== PC 24:0_18:2 ==

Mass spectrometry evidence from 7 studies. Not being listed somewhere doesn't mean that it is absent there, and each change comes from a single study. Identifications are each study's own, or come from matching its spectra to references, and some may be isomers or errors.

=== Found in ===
* ear skin (Mus musculus); 2 studies
* liver (Mus musculus); 2 studies
* basal ganglia (Mus musculus); 2 studies
* cerebellum (Mus musculus); 2 studies
* cerebral cortex (Mus musculus); 2 studies
* hippocampus (Mus musculus); 2 studies
* hypothalamus (Mus musculus); 2 studies
* medulla (Mus musculus); 2 studies
* midbrain (Mus musculus); 2 studies
* pons (Mus musculus); 2 studies
* thalamus (Mus musculus); 2 studies
* skeletal muscle (Danio rerio); 1 study
* brown adipose tissue (Mus musculus); 1 study
* small intestine (Mus musculus); 1 study
* olfactory bulb (Mus musculus); 1 study
* heart (Mus musculus); 1 study
* aerial parts (Oryza sativa); 1 study
* aerial parts (Solanum melongena); 1 study

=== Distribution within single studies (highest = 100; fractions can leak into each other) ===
* Mus musculus: medulla 100, pons 83, cerebellum 55, thalamus 53, down to hippocampus 13

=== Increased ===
* Spade vs wild type at 8 weeks — ear skin of mice at 8 weeks of age — 1.5x (n=4)
* Spade vs wild type at 4 weeks — ear skin of mice at 4 weeks of age — 1.5x (n=3)

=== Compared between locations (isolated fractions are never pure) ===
* cerebellum vs cerebral cortex — brain regions of 92-week-old wild-type C57BL/6N mice — 2.2x higher (n=16)